Title: Heat shock 70 kDa protein 4 (hspa4.L) in Xenopus laevis [A0A1L8GXI4]

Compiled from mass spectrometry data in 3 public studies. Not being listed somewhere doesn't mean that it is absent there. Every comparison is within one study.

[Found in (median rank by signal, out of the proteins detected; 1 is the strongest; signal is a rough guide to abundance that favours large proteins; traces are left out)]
oocytes [#420 of 5100 (1 study)]
animal cap blastomeres [#360 of 740 (1 study)]

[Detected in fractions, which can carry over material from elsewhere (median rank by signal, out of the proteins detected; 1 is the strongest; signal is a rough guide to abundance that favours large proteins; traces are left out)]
D11 blastomere, aspirated subcellular portion [#220 of 1200 (1 study)]